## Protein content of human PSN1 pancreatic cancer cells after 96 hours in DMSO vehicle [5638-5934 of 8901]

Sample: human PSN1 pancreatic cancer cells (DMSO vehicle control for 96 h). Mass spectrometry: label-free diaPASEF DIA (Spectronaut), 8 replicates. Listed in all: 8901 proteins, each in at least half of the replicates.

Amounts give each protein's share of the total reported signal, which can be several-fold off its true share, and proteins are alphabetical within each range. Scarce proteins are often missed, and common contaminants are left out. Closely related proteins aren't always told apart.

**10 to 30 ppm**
Lysosomal cobalamin transporter ABCD4 (ABCD4) [O14678]; Peroxisomal succinyl-coenzyme A thioesterase (ACOT4) [Q8N9L9]; Double-stranded RNA-specific editase 1 (ADARB1) [P78563]; Arf-GAP with GTPase, ANK repeat and PH domain-containing protein 1 (AGAP1) [Q9UPQ3]; 1-acyl-sn-glycerol-3-phosphate acyltransferase delta (AGPAT4) [Q9NRZ5]; A-kinase anchor protein 7 isoform gamma (AKAP7) [Q9P0M2]; N-acetylglucosamine-6-phosphate deacetylase (AMDHD2) [Q9Y303]; Ankyrin repeat and SAM domain-containing protein 1A (ANKS1A) [Q92625]; Arf-GAP with Rho-GAP domain, ANK repeat and PH domain-containing protein 3 (ARAP3) [Q8WWN8]; Rho guanine nucleotide exchange factor 10 (ARHGEF10) [O15013]; Protein ARK2N (ARK2N) [Q96B23]; Sarcoplasmic/endoplasmic reticulum calcium ATPase regulator ARLN (ARLN) [Q8WVX3]; Arylsulfatase A (ARSA) [P15289]; Autophagy-related protein 2 homolog A (ATG2A) [Q2TAZ0]; ATR-interacting protein (ATRIP) [Q8WXE1]; Beta-1,3-galactosyltransferase 6 (B3GALT6) [Q96L58]; Beta-1,4-galactosyltransferase 4 (B4GALT4) [O60513]; Basal cell adhesion molecule (BCAM) [P50895]; Branched-chain alpha-ketoacid dehydrogenase kinase (BCKDK) [O14874]; B-cell CLL/lymphoma 9-like protein (BCL9L) [Q86UU0]; Biogenesis of lysosome-related organelles complex 1 subunit 1 (BLOC1S1) [P78537]; Biogenesis of lysosome-related organelles complex 1 subunit 5 (BLOC1S5) [Q8TDH9]; Peregrin (BRPF1) [P55201]; Butyrophilin subfamily 2 member A1 (BTN2A1) [Q7KYR7]; Butyrophilin subfamily 3 member A3 (BTN3A3) [O00478]; Mitotic checkpoint serine/threonine-protein kinase BUB1 beta (BUB1B) [O60566].
UPF0711 protein C18orf21 (C18orf21) [Q32NC0]; Uncharacterized protein C1orf198 (C1orf198) [Q9H425]; Voltage-dependent calcium channel subunit alpha-2/delta-1 (CACNA2D1) [P54289]; Calcium-binding and coiled-coil domain-containing protein 1 (CALCOCO1) [Q9P1Z2]; Calcium/calmodulin-dependent protein kinase type 1 (CAMK1) [Q14012]; Calmodulin-regulated spectrin-associated protein 3 (CAMSAP3) [Q9P1Y5]; Caspase recruitment domain-containing protein 10 (CARD10) [Q9BWT7]; Coiled-coil domain-containing protein 134 (CCDC134) [Q9H6E4]; CD99 antigen-like protein 2 (CD99L2) [Q8TCZ2]; Protein CEBPZOS (CEBPZOS) [A8MTT3]; Centrosomal protein of 131 kDa (CEP131) [Q9UPN4]; Centrosomal protein 68 (CEP68) [A0A994J407]; Centrosomal protein of 85 kDa-like (CEP85L) [Q5SZL2]; Cilia- and flagella-associated protein 36 (CFAP36) [Q96G28]; Choline/ethanolamine kinase (CHKB) [Q9Y259]; Chondroitin sulfate synthase 2 (CHPF) [Q8IZ52]; Cytoskeleton-associated protein 2 (CKAP2) [Q8WWK9]; Dual specificity protein kinase CLK4 (CLK4) [Q9HAZ1]; Battenin (CLN3) [Q13286]; Inactive cytidine monophosphate-N-acetylneuraminic acid hydroxylase (CMAHP) [Q9Y471]; Protein canopy homolog 4 (CNPY4) [Q8N129]; NADPH-dependent 3-demethoxyubiquinone 3-hydroxylase, mitochondrial (COQ7) [Q99807]; Coronin-2B (CORO2B) [Q9UQ03]; Rootletin (CROCC) [Q5TZA2]; Very large A-kinase anchor protein (CRYBG3) [Q68DQ2]; Chondroitin sulfate N-acetylgalactosaminyltransferase 2 (CSGALNACT2) [Q8N6G5].
CTD small phosphatase-like protein (CTDSPL) [O15194]; Alpha-catulin (CTNNAL1) [Q9UBT7]; CTTNBP2 N-terminal-like protein (CTTNBP2NL) [Q9P2B4]; Cytohesin-4 (CYTH4) [Q9UIA0]; Dystroglycan 1 (DAG1) [Q14118]; Protein DENND6A (DENND6A) [Q8IWF6]; DNA fragmentation factor subunit beta (DFFB) [O76075]; Putative pre-mRNA-splicing factor ATP-dependent RNA helicase DHX32 (DHX32) [Q7L7V1]; Probable ATP-dependent RNA helicase DHX34 (DHX34) [Q14147]; DIS3-like exonuclease 1 (DIS3L) [Q8TF46]; Disks large-associated protein 4 (DLGAP4) [Q9Y2H0]; Distal membrane-arm assembly complex protein 2 (DMAC2) [Q9NW81]; DmX-like protein 2 (DMXL2) [Q8TDJ6]; Dynein axonemal heavy chain 2 (DNAH2) [Q9P225]; DnaJ homolog subfamily B member 2 (DNAJB2) [P25686]; DnaJ homolog subfamily C member 12 (DNAJC12) [Q9UKB3]; DnaJ homolog subfamily C member 14 (DNAJC14) [Q6Y2X3]; Histone-lysine N-methyltransferase, H3 lysine-79 specific (DOT1L) [Q8TEK3]; Segment polarity protein dishevelled homolog DVL-1 (DVL1) [O14640]; ELL-associated factor 1 (EAF1) [Q96JC9]; EEIG family member 2 (EEIG2) [Q5T8I3]; Protein EFR3 homolog A (EFR3A) [Q14156]; EH domain-containing protein 3 (EHD3) [Q9NZN3]; Eukaryotic translation initiation factor 2-alpha kinase 3 (EIF2AK3) [Q9NZJ5]; Mitochondrial enolase superfamily member 1 (ENOSF1) [Q7L5Y1]; Ephrin type-B receptor 2 (EPHB2) [P29323].
Ephrin type-B receptor 4 (EPHB4) [P54760]; Epsin-3 (EPN3) [Q9H201]; Serine/threonine-protein kinase/endoribonuclease IRE1 (ERN1) [O75460]; Exostosin-like 2 (EXTL2) [Q9UBQ6]; Fatty acid-binding protein, adipocyte (FABP4) [P15090]; Soluble lamin-associated protein of 75 kDa (FAM169A) [Q9Y6X4]; Glycosaminoglycan xylosylkinase (FAM20B) [O75063]; Protein FAM32A (FAM32A) [Q9Y421]; Protein FAM76B (FAM76B) [Q5HYJ3]; Tumor necrosis factor ligand superfamily member 6 (FASLG) [P48023]; F-BAR domain only protein 2 (FCHO2) [Q0JRZ9]; Folliculin-interacting protein 1 (FNIP1) [Q8TF40]; Fos-related antigen 2 (FOSL2) [P15408]; 40S small subunit processome assembly factor 1 (FSAF1) [Q8NDD1]; Tissue alpha-L-fucosidase (FUCA1) [P04066]; GA-binding protein subunit beta-1 (GABPB1) [Q06547]; Galactose-1-phosphate uridylyltransferase (GALT) [P07902]; Geranylgeranyl pyrophosphate synthase (GGPS1) [O95749]; Glutathione hydrolase 7 (GGT7) [Q9UJ14]; Glutamate dehydrogenase 2, mitochondrial (GLUD2) [P49448]; N-acetylglucosamine-1-phosphotransferase subunit gamma (GNPTG) [Q9UJJ9]; GrpE protein homolog 2, mitochondrial (GRPEL2) [Q8TAA5]; Histone deacetylase 4 (HDAC4) [P56524]; HMG domain-containing protein 4 (HMGXB4) [Q9UGU5]; Histamine N-methyltransferase (HNMT) [P50135]; Homeobox and leucine zipper protein Homez (HOMEZ) [Q8IX15].
Putative hydroxypyruvate isomerase (HYI) [Q5T013]; Intraflagellar transport protein 74 homolog (IFT74) [Q96LB3]; Mitochondrial inner membrane protease subunit 2 (IMMP2L) [Q96T52]; Inner centromere protein (INCENP) [Q9NQS7]; Inhibitor of growth protein 1 (ING1) [Q9UK53]; Inhibitor of growth protein 5 (ING5) [Q8WYH8]; INO80 complex subunit C (INO80C) [Q6PI98]; Inositol polyphosphate 5-phosphatase K (INPP5K) [Q9BT40]; IQ motif and SEC7 domain-containing protein 1 (IQSEC1) [Q6DN90]; Interleukin-1 receptor-associated kinase-like 2 (IRAK2) [O43187]; Inositol 1,4,5-trisphosphate receptor-interacting protein-like 2 (ITPRIPL2) [Q3MIP1]; Potassium channel subfamily K member 1 (KCNK1) [Q5T5E6]; BTB/POZ domain-containing protein KCTD12 (KCTD12) [Q96CX2]; BTB/POZ domain-containing protein KCTD3 (KCTD3) [Q9Y597]; Lysine-specific demethylase 6A (KDM6A) [O15550]; KH homology domain-containing protein 4 (KHDC4) [Q7Z7F0]; Kinesin-like protein KIF13A (KIF13A) [Q9H1H9]; Kelch-like protein 18 (KLHL18) [O94889]; Kynureninase (KYNU) [Q16719]; Leukocyte receptor cluster member 1 (LENG1) [Q96BZ8]; Protein lin-54 homolog (LIN54) [Q6MZP7]; Protein lin-9 homolog (LIN9) [Q5TKA1]; Lipoma-preferred partner (LPP) [Q93052]; Leupaxin (LPXN) [O60711]; Leucine-rich repeat and calponin homology domain-containing protein 4 (LRCH4) [O75427]; Ligand-dependent nuclear receptor-interacting factor 1 (LRIF1) [Q5T3J3].
Leucine-rich repeat-containing protein 20 (LRRC20) [Q8TCA0]; LYR motif-containing protein 1 (LYRM1) [O43325]; Transcription factor MafF (MAFF) [Q9ULX9]; Mitogen-activated protein kinase kinase kinase 7 (MAP3K7) [O43318]; Meiosis regulator and mRNA stability factor 1 (MARF1) [Q9Y4F3]; MARVEL domain-containing protein 1 (MARVELD1) [Q9BSK0]; Induced myeloid leukemia cell differentiation protein Mcl-1 (MCL1) [Q07820]; MAPK regulated corepressor interacting protein 2 (MCRIP2) [Q9BUT9]; Multiple C2 and transmembrane domain-containing protein 1 (MCTP1) [Q6DN14]; Mitochondrial calcium uniporter regulator 1 (MCUR1) [Q96AQ8]; Mediator of RNA polymerase II transcription subunit 19 (MED19) [A0JLT2]; Methyltransferase-like 26 (METTL26) [Q96S19]; Major facilitator superfamily domain containing 8 (MFSD8) [A0A286YEV4]; Alpha-1,3-mannosyl-glycoprotein 2-beta-N-acetylglucosaminyltransferase (MGAT1) [P26572]; Alpha-1,3-mannosyl-glycoprotein 4-beta-N-acetylglucosaminyltransferase B (MGAT4B) [Q9UQ53]; E3 ubiquitin-protein ligase MIB1 (MIB1) [Q86YT6]; Ubiquitin carboxyl-terminal hydrolase MINDY-3 (MINDY3) [Q9H8M7]; Protein MIS12 homolog (MIS12) [Q9H081]; Muskelin (MKLN1) [Q9UL63]; Malonyl-CoA decarboxylase, mitochondrial (MLYCD) [O95822]; Matrix metalloproteinase-14 (MMP14) [P50281]; rRNA methyltransferase 2, mitochondrial (MRM2) [Q9UI43]; Magnesium transporter MRS2 homolog, mitochondrial (MRS2) [Q9HD23]; Myotubularin-related protein 9 (MTMR9) [Q96QG7]; Methionine synthase (MTR) [Q99707]; Peptide chain release factor 1, mitochondrial (MTRF1) [O75570].
Myosin regulatory light chain 2, ventricular/cardiac muscle isoform (MYL2) [P10916]; Myosin light chain 6B (MYL6B) [P14649]; N-alpha-acetyltransferase 80 (NAA80) [Q93015]; N-acylethanolamine-hydrolyzing acid amidase (NAAA) [Q02083]; Alpha-N-acetylgalactosaminidase (NAGA) [P17050]; Kinetochore protein NDC80 homolog (NDC80) [O14777]; Neudesin (NENF) [Q9UMX5]; Nuclear factor related to kappa-B-binding protein (NFRKB) [Q6P4R8]; Non-homologous end-joining factor 1 (NHEJ1) [Q9H9Q4]; NLR family member X1 (NLRX1) [Q86UT6]; NmrA-like family domain-containing protein 1 (NMRAL1) [Q9HBL8]; Neuropilin-1 (NRP1) [O14786]; Histone-lysine N-methyltransferase NSD2 (NSD2) [O96028]; E3 SUMO-protein ligase NSE2 (NSMCE2) [Q96MF7]; Protein N-terminal asparagine amidohydrolase (NTAN1) [Q96AB6]; Diphosphoinositol polyphosphate phosphohydrolase 3-beta (NUDT11) [Q96G61]; N-glycosylase/DNA lyase (OGG1) [O15527]; Metalloendopeptidase OMA1, mitochondrial (OMA1) [Q96E52]; Esterase OVCA2 (OVCA2) [Q8WZ82]; Palladin (PALLD) [Q8WX93]; Protein PALS1 (PALS1) [Q8N3R9]; Protein mono-ADP-ribosyltransferase PARP10 (PARP10) [Q53GL7]; All trans-polyprenyl-diphosphate synthase PDSS2 (PDSS2) [Q86YH6]; Peroxisomal ATPase PEX6 (PEX6) [Q13608]; PHD finger protein 12 (PHF12) [Q96QT6]; Phosphatidylinositol 4-kinase type 2-beta (PI4K2B) [Q8TCG2].
Piezo-type mechanosensitive ion channel component 1 (PIEZO1) [Q92508]; Phosphatidylinositol 4,5-bisphosphate 3-kinase catalytic subunit beta isoform (PIK3CB) [P42338]; 1-phosphatidylinositol 4,5-bisphosphate phosphodiesterase gamma-2 (PLCG2) [P16885]; Inactive phospholipase C-like protein 2 (PLCL2) [Q9UPR0]; DNA polymerase epsilon catalytic subunit A (POLE) [Q07864]; DNA polymerase epsilon subunit 4 (POLE4) [Q9NR33]; DNA-directed RNA polymerase III subunit RPC4 (POLR3D) [P05423]; DNA-directed RNA polymerase III subunit RPC10 (POLR3K) [Q9Y2Y1]; Serine/threonine-protein phosphatase 4 regulatory subunit 3B (PPP4R3B) [Q5MIZ7]; Inactive tyrosine-protein kinase PRAG1 (PRAG1) [Q86YV5]; 5'-AMP-activated protein kinase subunit beta-1 (PRKAB1) [Q9Y478]; Prostamide/prostaglandin F synthase (PRXL2B) [Q8TBF2]; Phosphatidylinositol 3,4,5-trisphosphate 3-phosphatase and dual-specificity protein phosphatase PTEN (PTEN) [P60484]; Peptidyl-tRNA hydrolase (PTRH1) [Q86Y79]; Glycogen phosphorylase, muscle form (PYGM) [048]; Ras-related protein Rab-30 (RAB30) [Q15771]; Ras-related protein Rab-3C (RAB3C) [Q96E17]; Rab-like protein 2A (RABL2A/RABL2B) [Q9UBK7]; Ran-binding protein 6 (RANBP6) [O60518]; Ras-related protein Rap-2a (RAP2A) [P10114]; Ras association domain-containing protein 5 (RASSF5) [Q8WWW0]; REST corepressor 2 (RCOR2) [Q8IZ40]; Proto-oncogene c-Rel (REL) [Q04864]; RAB11-binding protein RELCH (RELCH) [Q9P260]; RANBP2-like and GRIP domain-containing protein 1 (RGPD1/RGPD2) [P0DJD0]; Receptor-interacting serine/threonine-protein kinase 4 (RIPK4) [P57078].
Regulator of microtubule dynamics protein 2 (RMDN2) [Q96LZ7]; E3 ubiquitin-protein transferase RMND5A (RMND5A) [Q9H871]; E3 ubiquitin-protein ligase RNF25 (RNF25) [Q96BH1]; E3 ubiquitin-protein ligase RNF5 (RNF5) [Q99942]; X-linked retinitis pigmentosa GTPase regulator (RPGR) [Q92834]; Ribosomal protein S6 kinase alpha-5 (RPS6KA5) [O75582]; Mitochondrial mRNA pseudouridine synthase RPUSD3 (RPUSD3) [Q6P087]; Ras-related GTP-binding protein A (RRAGA) [Q7L523]; Ras-responsive element-binding protein 1 (RREB1) [Q92766]; Ribosomal RNA processing protein 36 homolog (RRP36) [Q96EU6]; NAD(P)H oxidoreductase RTN4IP1, mitochondrial (RTN4IP1) [Q8WWV3]; Sterile alpha motif domain-containing protein 1 (SAMD1) [Q6SPF0]; Protein Smaug homolog 2 (SAMD4B) [Q5PRF9]; Stearoyl-CoA desaturase 5 (SCD5) [Q86SK9]; Short coiled-coil protein (SCOC) [Q9UIL1]; Stromal cell-derived factor 2-like protein 1 (SDF2L1) [Q9HCN8]; Succinate dehydrogenase assembly factor 2, mitochondrial (SDHAF2) [Q9NX18]; SH3 domain-binding glutamic acid-rich-like protein 2 (SH3BGRL2) [Q9UJC5]; SH3 domain-binding protein 2 (SH3BP2) [P78314]; SKA complex subunit 1 (SKA1) [Q96BD8]; Histone RNA hairpin-binding protein (SLBP) [Q14493]; Mitochondrial nicotinamide adenine dinucleotide transporter SLC25A51 (SLC25A51) [Q9H1U9]; Equilibrative nucleoside transporter 3 (SLC29A3) [Q9BZD2]; Zinc transporter ZIP1 (SLC39A1) [Q9NY26]; Schlafen family member 11 (SLFN11) [Q7Z7L1]; Small integral membrane protein 10-like protein 1 (SMIM10L1) [P0DMW3].
E3 ubiquitin-protein ligase SMURF2 (SMURF2) [Q9HAU4]; Synaptosomal-associated protein 47 (SNAP47) [Q5SQN1]; U11/U12 small nuclear ribonucleoprotein 35 kDa protein (SNRNP35) [Q16560]; Snurportin-1 (SNUPN) [O95149]; Sp110 nuclear body protein (SP110) [Q9HB58]; Spectrin beta chain, non-erythrocytic 2 (SPTBN2) [O15020]; Signal transducer and activator of transcription 2 (STAT2) [P52630]; Steryl-sulfatase (STS) [P08842]; Transcription initiation protein SPT3 homolog (SUPT3H) [O75486]; Synaptotagmin-like protein 4 (SYTL4) [Q96C24]; Transcriptional adapter 2-beta (TADA2B) [Q86TJ2]; RISC-loading complex subunit TARBP2 (TARBP2) [Q15633]; Threonine--tRNA ligase 2, cytoplasmic (TARS3) [A2RTX5]; TBC1 domain family member 8 (TBC1D8) [O95759]; Transcription elongation factor A protein 2 (TCEA2) [Q15560]; T-complex protein 11-like protein 2 (TCP11L2) [Q8N4U5]; Tudor domain-containing protein 7 (TDRD7) [Q8NHU6]; Transcriptional enhancer factor TEF-1 (TEAD1) [P28347]; Transcriptional enhancer factor TEF-3 (TEAD4) [Q15561]; Telomerase protein component 1 (TEP1) [Q99973]; Testis-expressed protein 2 (TEX2) [Q8IWB9]; Testis-expressed protein 30 (TEX30) [Q5JUR7]; Transcription factor E3 (TFE3) [P19532]; TCF3 fusion partner (TFPT) [P0C1Z6]; Mitochondrial import inner membrane translocase subunit Tim8 B (TIMM8B) [Q9Y5J9]; TLE family member 5 (TLE5) [Q08117].
Transmembrane emp24 domain-containing protein 3 (TMED3) [Q9Y3Q3]; Transmembrane protein 135 (TMEM135) [Q86UB9]; Transmembrane protein 138 (TMEM138) [Q9NPI0]; Transmembrane protein 184C (TMEM184C) [Q9NVA4]; Transmembrane protein 208 (TMEM208) [Q9BTX3]; Tropomodulin-2 (TMOD2) [Q9NZR1]; Transmembrane protein with metallophosphoesterase domain (TMPPE) [Q6ZT21]; TOM1-like protein 2 (TOM1L2) [Q6ZVM7]; Translocating chain-associated membrane protein 2 (TRAM2) [Q15035]; Trafficking protein particle complex subunit 13 (TRAPPC13) [A5PLN9]; Tetraspanin-8 (TSPAN8) [P19075]; Tetratricopeptide repeat protein 21B (TTC21B) [Q7Z4L5]; Tubulin beta-2B chain (TUBB2B) [Q9BVA1]; Tuftelin (TUFT1) [Q9NNX1]; Tumor suppressor candidate 2 (TUSC2) [O75896]; Speckle targeted PIP5K1A-regulated poly(A) polymerase (TUT1) [Q9H6E5]; Thioredoxin, mitochondrial (TXN2) [Q99757]; Thioredoxin domain-containing protein 9 (TXNDC9) [O14530]; Thymidylate synthase (TYMS) [P04818]; Ubiquitin-conjugating enzyme E2 J1 (UBE2J1) [Q9Y385]; Uridine-cytidine kinase 1 (UCK1) [Q9HA47]; 2-hydroxyacylsphingosine 1-beta-galactosyltransferase (UGT8) [Q16880]; Uronyl 2-sulfotransferase (UST) [Q9Y2C2]; GATOR2 complex protein WDR59 (WDR59) [Q6PJI9]; Protein Wiz (WIZ) [O95785]; WW domain-containing transcription regulator protein 1 (WWTR1) [Q9GZV5].
Zinc finger and BTB domain-containing protein 11 (ZBTB11) [O95625]; Zinc finger and BTB domain-containing protein 14 (ZBTB14) [O43829]; rRNA N(6)-adenosine-methyltransferase ZCCHC4 (ZCCHC4) [Q9H5U6]; Zinc finger CCHC domain-containing protein 9 (ZCCHC9) [Q8N567]; Palmitoyltransferase ZDHHC3 (ZDHHC3) [Q9NYG2]; Palmitoyltransferase ZDHHC6 (ZDHHC6) [Q9H6R6]; Zinc finger TRAF-type-containing protein 1 (ZFTRAF1) [P0DTL6]; Abscission/NoCut checkpoint regulator (ZFYVE19) [Q96K21]; Lateral signaling target protein 2 homolog (ZFYVE28) [Q9HCC9]; Zinc finger protein 330 (ZNF330) [Q9Y3S2]; Zinc finger protein 865 (ZNF865) [P0CJ78].